# UBAC1 (UBA domain containing 1) in Equus caballus

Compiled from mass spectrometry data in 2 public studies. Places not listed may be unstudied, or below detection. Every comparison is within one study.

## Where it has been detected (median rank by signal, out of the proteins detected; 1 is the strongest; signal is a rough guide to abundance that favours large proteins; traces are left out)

• right ventricle [#1100 of 4600 (1 study)]
• left atrium [#1400 of 3800 (2 studies, 1000 to 1800)]
• right atrium [#1400 of 3900 (2 studies, 1000 to 1800)]
• left ventricle [#1400 of 3600 (2 studies, 1000 to 1800)]